## Serotonin-induced change in the 5-HT2A receptor proximity proteome of human HEK293T cells after 30 minutes

The serotonin 2A receptor (5-HT2A) is a Gq-coupled GPCR that, once activated, can be desensitized and internalized into endosomes. HEK293T cells expressing 5-HT2A fused to the peroxidase APEX2 were kept in dialyzed serum, which removes serum serotonin, and then exposed to 0.1 µM serotonin for 30 minutes or left unstimulated. A 45-second biotin-phenol and hydrogen peroxide pulse then labelled proteins near the receptor for streptavidin enrichment.

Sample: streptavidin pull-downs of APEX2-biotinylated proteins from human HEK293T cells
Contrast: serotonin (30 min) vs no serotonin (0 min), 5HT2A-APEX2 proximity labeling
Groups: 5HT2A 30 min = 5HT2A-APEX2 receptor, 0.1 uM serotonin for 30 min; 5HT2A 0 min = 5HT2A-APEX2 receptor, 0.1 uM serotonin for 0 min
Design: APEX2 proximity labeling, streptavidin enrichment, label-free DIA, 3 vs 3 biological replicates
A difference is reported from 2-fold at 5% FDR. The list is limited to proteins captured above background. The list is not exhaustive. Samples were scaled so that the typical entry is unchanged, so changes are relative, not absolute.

Of 5619 proteins compared, 2 were higher and none lower in “5HT2A 30 min” than in “5HT2A 0 min”.

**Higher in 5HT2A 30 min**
ECE1, Endothelin-converting enzyme 1	3.1x, 3/3 agree
RTN1, Reticulon-1	2.1x, 3/3 agree

Endothelin-converting enzyme 1 is a metalloprotease found in endosomes, so its rise near the receptor is consistent with the activated receptor moving into endosomal compartments. The reticulon RTN1, an ER-shaping protein, also increases.